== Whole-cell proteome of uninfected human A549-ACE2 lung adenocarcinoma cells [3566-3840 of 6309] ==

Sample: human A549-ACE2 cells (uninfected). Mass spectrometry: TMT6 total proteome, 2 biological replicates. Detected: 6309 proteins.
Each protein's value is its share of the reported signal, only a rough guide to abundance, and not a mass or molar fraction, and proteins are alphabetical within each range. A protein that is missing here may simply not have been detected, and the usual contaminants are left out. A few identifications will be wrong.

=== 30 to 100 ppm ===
* A0A2R8Y455 (COMM domain-containing protein)
* A1CF (APOBEC1 complementation factor)
* ACSS2 (Acetyl-coenzyme A synthetase, cytoplasmic)
* ACYP1 (Acylphosphatase)
* AGTRAP (Type-1 angiotensin II receptor-associated protein)
* AK4 (Adenylate kinase 4, mitochondrial)
* ALG2 (Alpha-1,3/1,6-mannosyltransferase ALG2)
* ALG5 (Dolichyl-phosphate beta-glucosyltransferase)
* ANAPC2 (Anaphase-promoting complex subunit 2)
* ANK3 (Ankyrin-3)
* ANKMY2 (Ankyrin repeat and MYND domain-containing protein 2)
* ANKZF1 (tRNA endonuclease ANKZF1)
* APLP2 (Amyloid beta precursor like protein 2)
* ARF6 (ADP-ribosylation factor 6)
* ARHGAP27 (Rho GTPase-activating protein 27)
* ARHGEF11 (Rho guanine nucleotide exchange factor 11)
* ARHGEF12 (Rho guanine nucleotide exchange factor 12)
* ARK2N (Protein ARK2N)
* ARL2 (ADP-ribosylation factor-like protein 2)
* ATAD1 (Outer mitochondrial transmembrane helix translocase)
* ATG5 (Autophagy protein 5)
* ATG9A (Autophagy-related protein 9A)
* ATP2B4 (Plasma membrane calcium-transporting ATPase 4)
* ATP6V1G1 (V-type proton ATPase subunit G 1)
* AURKA (Aurora kinase A)
* AVEN (Cell death regulator Aven)
* AVL9 (Late secretory pathway protein AVL9 homolog)
* BDH2 (Dehydrogenase/reductase SDR family member 6)
* BLTP3B (Bridge-like lipid transfer protein family member 3B)
* BNIP2 (BCL2/adenovirus E1B 19 kDa protein-interacting protein 2)
* BRCC3 (Lys-63-specific deubiquitinase BRCC36)
* BUD23 (18S rRNA (guanine-N(7))-methyltransferase)
* C15orf40 (UPF0235 protein C15orf40)
* CADM1 (Cell adhesion molecule 1)
* CAMK1D (Calcium/calmodulin-dependent protein kinase type 1D)
* CAMK2G (Calcium/calmodulin-dependent protein kinase)
* CAPN7 (Calpain-7)
* CARS2 (Probable cysteine--tRNA ligase, mitochondrial)
* CASKIN2 (Caskin-2)
* CBX8 (Chromobox protein homolog 8)
* CDC123 (Translation initiation factor eIF2 assembly protein)
* CDC40 (Pre-mRNA-processing factor 17)
* CDK5 (Cyclin-dependent kinase 5)
* CDK5RAP1 (Mitochondrial tRNA methylthiotransferase CDK5RAP1)
* CDK5RAP2 (CDK5 regulatory subunit-associated protein 2)
* CENPH (Centromere protein H)
* CEP290 (Centrosomal protein of 290 kDa)
* CLPP (ATP-dependent Clp protease proteolytic subunit)
* CRLF3 (Cytokine receptor-like factor 3)
* CRYBG2 (Beta/gamma crystallin domain-containing protein 2)
* CSRP2 (Cysteine and glycine-rich protein 2)
* CTDSPL2 (CTD small phosphatase-like protein 2)
* CWC25 (Pre-mRNA-splicing factor CWC25 homolog)
* CYBRD1 (Plasma membrane ascorbate-dependent reductase CYBRD1)
* DBT (Lipoamide acyltransferase component of branched-chain alpha-keto acid dehydrogenase complex, mitochondrial)
* DCDC2 (Doublecortin domain-containing protein 2)
* DDI2 (Protein DDI1 homolog 2)
* DDX51 (ATP-dependent RNA helicase DDX51)
* DDX59 (Probable ATP-dependent RNA helicase DDX59)
* DERL2 (Derlin)
* DNAAF10 (Dynein axonemal assembly factor 10)
* DPCD (Protein DPCD)
* DPF2 (Zinc finger protein ubi-d4)
* E9PCH4 (Rap guanine nucleotide exchange factor 6)
* EDEM3 (ER degradation-enhancing alpha-mannosidase-like protein 3)
* EDRF1 (Erythroid differentiation-related factor 1)
* EEFSEC (Selenocysteine-specific elongation factor)
* EHMT1 (Histone-lysine N-methyltransferase EHMT1)
* ELF3 (ETS-related transcription factor Elf-3)
* ENDOD1 (Endonuclease domain-containing 1 protein)
* ENOSF1 (Mitochondrial enolase superfamily member 1)
* EPN2 (Epsin-2)
* FAHD1 (Oxaloacetate tautomerase FAHD1, mitochondrial)
* FAHD2A (Oxaloacetate tautomerase FAHD2A, mitochondrial)
* FAM162A (Protein FAM162A)
* FAM76B (Protein FAM76B)
* FBXW11 (F-box/WD repeat-containing protein 11)
* FKBP11 (Peptidylprolyl isomerase)
* FMNL2 (Formin-like protein 2)
* FRMD8 (FERM domain-containing protein 8)
* FUCA2 (Plasma alpha-L-fucosidase)
* FZD2 (Frizzled-2)
* GCC1 (GRIP and coiled-coil domain-containing protein 1)
* GLO1 (Lactoylglutathione lyase)
* GMPPB (Mannose-1-phosphate guanylyltransferase catalytic subunit beta)
* GPALPP1 (GPALPP motifs-containing protein 1)
* GPAT4 (Glycerol-3-phosphate acyltransferase 4)
* GPRC5A (Retinoic acid-induced protein 3)
* GPS2 (G protein pathway suppressor 2)
* GSDMD (Gasdermin domain containing 1, isoform CRA_d)
* GSK3A (Glycogen synthase kinase-3 alpha)
* GTF2E1 (General transcription factor IIE subunit 1)
* GTF2H4 (General transcription factor IIH subunit 4)
* H6PD (GDH/6PGL endoplasmic bifunctional protein)
* HAGH (Hydroxyacylglutathione hydrolase, mitochondrial)
* HAUS8 (HAUS augmin-like complex subunit 8)
* HDAC3 (Histone deacetylase 3)
* HDAC6 (Protein deacetylase HDAC6)
* HDHD5 (Haloacid dehalogenase-like hydrolase domain-containing 5)
* HIF1AN (Hypoxia-inducible factor 1-alpha inhibitor)
* HMG20A (High mobility group protein 20A)
* HMGN4 (High mobility group nucleosome-binding domain-containing protein 4)
* HTRA2 (Serine protease HTRA2, mitochondrial)
* IFT27 (Intraflagellar transport protein 27 homolog)
* INA (Alpha-internexin)
* INTS2 (Integrator complex subunit 2)
* INTS6 (Integrator complex subunit 6)
* ITCH (E3 ubiquitin-protein ligase)
* KANSL3 (KAT8 regulatory NSL complex subunit 3)
* KCTD9 (BTB/POZ domain-containing protein KCTD9)
* KIF16B (Kinesin-like protein KIF16B)
* KIF3A (Kinesin-like protein)
* LAMTOR3 (Ragulator complex protein LAMTOR3)
* LIMA1 (LIM domain and actin-binding protein 1)
* LLGL1 (Lethal(2) giant larvae protein homolog 1)
* LLPH (Protein LLP homolog)
* LPCAT1 (Lysophosphatidylcholine acyltransferase 1)
* LSM7 (U6 snRNA-associated Sm-like protein LSm7)
* LSM8 (U6 snRNA-associated Sm-like protein LSm8)
* LZIC (Protein LZIC)
* LZTFL1 (Leucine zipper transcription factor-like protein 1)
* MAN1B1 (Endoplasmic reticulum mannosyl-oligosaccharide 1,2-alpha-mannosidase)
* MAP1LC3B2 (Microtubule-associated protein 1 light chain 3 beta 2)
* MARK3 (MAP/microtubule affinity-regulating kinase 3)
* MBD2 (Methyl-CpG-binding domain protein 2)
* MGA (MAX gene-associated protein)
* MINPP1 (Multiple inositol polyphosphate phosphatase 1)
* MIS12 (Protein MIS12 homolog)
* MOCS3 (Adenylyltransferase and sulfurtransferase MOCS3)
* MORF4L2 (Mortality factor 4-like protein 2)
* MRM1 (rRNA methyltransferase 1, mitochondrial)
* MRPL57 (Large ribosomal subunit protein mL63)
* MRPS30 (Large ribosomal subunit protein mL65)
* MTMR2 (Phosphatidylinositol-3,5-bisphosphate 3-phosphatase MTMR2)
* MVK (Mevalonate kinase)
* MYD88 (Myeloid differentiation primary response protein MyD88)
* MYO19 (Unconventional myosin-XIX)
* NCK2 (Cytoplasmic protein NCK2)
* NCOA2 (Nuclear receptor coactivator 2)
* NCOA3 (Nuclear receptor coactivator 3)
* NDRG1 (Protein NDRG1)
* NDRG3 (N-myc downstream-regulated gene 3 protein)
* NDUFA13 (NADH dehydrogenase [ubiquinone] 1 alpha subcomplex subunit 13)
* NDUFA8 (NADH dehydrogenase [ubiquinone] 1 alpha subcomplex subunit 8)
* NDUFB4 (NADH dehydrogenase [ubiquinone] 1 beta subcomplex subunit 4)
* NDUFB9 (NADH dehydrogenase [ubiquinone] 1 beta subcomplex subunit 9)
* NDUFS5 (NADH dehydrogenase [ubiquinone] iron-sulfur protein 5)
* NEBL (Nebulette)
* NECAP2 (Adaptin ear-binding coat-associated protein 2)
* NGLY1 (N-glycanase 1)
* NHS (Actin remodeling regulator NHS)
* NHSL3 (NHS-like protein 3)
* NKAP (NF-kappa-B-activating protein)
* NME3 (Nucleoside diphosphate kinase 3)
* NPM3 (Nucleoplasmin-3)
* NTPCR (Cancer-related nucleoside-triphosphatase)
* NUDT3 (Diphosphoinositol polyphosphate phosphohydrolase 1)
* NUP42 (Nucleoporin NUP42)
* OPA3 (Optic atrophy 3 protein)
* P3H1 (Prolyl 3-hydroxylase 1)
* PACSIN3 (Protein kinase C and casein kinase substrate in neurons protein 3)
* PCMT1 (Protein-L-isoaspartate O-methyltransferase)
* PDE3A (cGMP-inhibited 3',5'-cyclic phosphodiesterase 3A)
* PEX5 (Peroxisomal targeting signal 1 receptor)
* PFDN1 (Prefoldin subunit 1)
* PGK2 (Phosphoglycerate kinase 2)
* PHC2 (Polyhomeotic-like protein 2)
* PHF8 (Histone lysine demethylase PHF8)
* PHRF1 (PHD and RING finger domain-containing protein 1)
* PIEZO1 (Piezo-type mechanosensitive ion channel component 1)
* PIGU (GPI-anchor transamidase component PIGU)
* PKMYT1 (Membrane-associated tyrosine- and threonine-specific cdc2-inhibitory kinase)
* PKP4 (Plakophilin-4)
* PLCD3 (1-phosphatidylinositol 4,5-bisphosphate phosphodiesterase delta-3)
* PLPP2 (Phospholipid phosphatase 2)
* PML (Protein PML)
* PNISR (Arginine/serine-rich protein PNISR)
* POFUT2 (GDP-fucose protein O-fucosyltransferase 2)
* POLR3C (DNA-directed RNA polymerase III subunit RPC3)
* POP4 (Ribonuclease P protein subunit p29)
* PPIL3 (Peptidyl-prolyl cis-trans isomerase)
* PPP6R1 (Serine/threonine-protein phosphatase 6 regulatory subunit 1)
* PPT1 (Palmitoyl-protein hydrolase 1)
* PRORP (Mitochondrial ribonuclease P catalytic subunit)
* PRPF18 (Pre-mRNA-splicing factor 18)
* QKI (KH domain-containing RNA-binding protein QKI)
* QPRT (Nicotinate-nucleotide pyrophosphorylase [carboxylating])
* QTRT2 (Queuine tRNA-ribosyltransferase accessory subunit 2)
* R3HCC1L (Coiled-coil domain-containing protein R3HCC1L)
* RAB4A (Ras-related protein Rab-4A)
* RAB8B (Ras-related protein Rab-8B)
* RANBP10 (Ran-binding protein 10)
* RBL1 (Retinoblastoma-like protein 1)
* RBX1 (E3 ubiquitin-protein ligase RBX1)
* REEP3 (Receptor expression-enhancing protein 3)
* RELCH (RAB11-binding protein RELCH)
* RHOT2 (Mitochondrial Rho GTPase 2)
* RILPL1 (RILP-like protein 1)
* RLIG1 (RNA ligase 1)
* RNASEH2A (Ribonuclease H2 subunit A)
* RPL26 (Large ribosomal subunit protein uL24)
* RPS6KB1 (Ribosomal protein S6 kinase beta-1)
* RPS6KC1 (Non-specific serine/threonine protein kinase)
* SAP30 (Histone deacetylase complex subunit SAP30)
* SCO1 (Protein SCO1 homolog, mitochondrial)
* SCRN3 (Secernin-3)
* SERINC1 (Serine incorporator 1)
* SERINC3 (Serine incorporator 3)
* SGTA (Small glutamine-rich tetratricopeptide repeat-containing protein alpha)
* SH3BP4 (SH3 domain-binding protein 4)
* SH3BP5L (SH3 domain-binding protein 5-like)
* SLAIN2 (SLAIN motif-containing protein 2)
* SLC12A9 (Solute carrier family 12 member 9)
* SLC16A1 (Monocarboxylate transporter 1)
* SLC19A1 (Reduced folate transporter)
* SLC1A4 (Neutral amino acid transporter A)
* SLC25A20 (Mitochondrial carnitine/acylcarnitine carrier protein)
* SLC25A5 (ADP/ATP translocase 2)
* SLC2A1 (Solute carrier family 2, facilitated glucose transporter member 1)
* SLC30A1 (Proton-coupled zinc antiporter SLC30A1)
* SLC39A10 (Zinc transporter ZIP10)
* SLC39A14 (Metal cation symporter ZIP14)
* SLC39A6 (Zinc transporter ZIP6)
* SMAD3 (Mothers against decapentaplegic homolog 3)
* SNX7 (Sorting nexin-7)
* SRA1 (Steroid receptor RNA activator 1)
* STK39 (STE20/SPS1-related proline-alanine-rich protein kinase)
* STX8 (Syntaxin-8)
* SUMF2 (Inactive C-alpha-formylglycine-generating enzyme 2)
* SYNJ2 (Synaptojanin-2)
* SYNJ2BP-COX16 (Cytochrome c oxidase assembly protein COX16 homolog, mitochondrial)
* TAB1 (TGF-beta-activated kinase 1 and MAP3K7-binding protein 1)
* TBC1D20 (TBC1 domain family member 20)
* TDP1 (Tyrosyl-DNA phosphodiesterase 1)
* THYN1 (Thymocyte nuclear protein 1)
* TIGAR (Fructose-2,6-bisphosphatase TIGAR)
* TMCC1 (Transmembrane and coiled-coil domains protein 1)
* TMEM230 (Transmembrane protein 230)
* TMEM38B (Trimeric intracellular cation channel type B)
* TMEM87A (Transmembrane protein 87A)
* TNIP1 (TNFAIP3-interacting protein 1)
* TRAPPC5 (Trafficking protein particle complex subunit 5)
* TRIM24 (Transcription intermediary factor 1-alpha)
* TRIM4 (E3 ubiquitin-protein ligase TRIM4)
* TRIM5 (Tripartite motif-containing protein 5)
* TRIT1 (tRNA dimethylallyltransferase)
* TRMT61B (tRNA (adenine(58)-N(1))-methyltransferase, mitochondrial)
* TTC5 (Tetratricopeptide repeat protein 5)
* TTF1 (Transcription termination factor 1)
* TTI2 (TELO2-interacting protein 2)
* TTLL12 (Tubulin--tyrosine ligase-like protein 12)
* TTN (Titin)
* UBE2K (Ubiquitin-conjugating enzyme E2 K)
* UBE2N (Ubiquitin-conjugating enzyme E2 N)
* UBE2R2 (Ubiquitin-conjugating enzyme E2 R2)
* UBXN6 (UBX domain-containing protein 6)
* UNG (Uracil-DNA glycosylase)
* UPK1B (Tetraspanin)
* USF2 (Upstream stimulatory factor 2)
* VAMP8 (Vesicle-associated membrane protein 8)
* VMP1 (Vacuole membrane protein 1)
* VPS11 (Vacuolar protein sorting-associated protein 11 homolog)
* VPS18 (Vacuolar protein sorting-associated protein 18 homolog)
* VPS72 (Vacuolar protein sorting-associated protein 72 homolog)
* WRAP53 (Telomerase Cajal body protein 1)
* WWP2 (NEDD4-like E3 ubiquitin-protein ligase WWP2)
* XXYLT1 (Xyloside xylosyltransferase 1)
* XYLB (Xylulose kinase)
* YPEL5 (Protein yippee-like 5)
* YTHDF3 (YTH domain family, member 3, isoform CRA_a)
* ZMYM2 (Zinc finger MYM-type protein 2)
* ZNF143 (Zinc finger protein 143)
* ZNF592 (Zinc finger protein 592)
* ZWILCH (Protein zwilch homolog)
* ZWINT (Outer kinetochore KNL1 complex subunit ZWINT)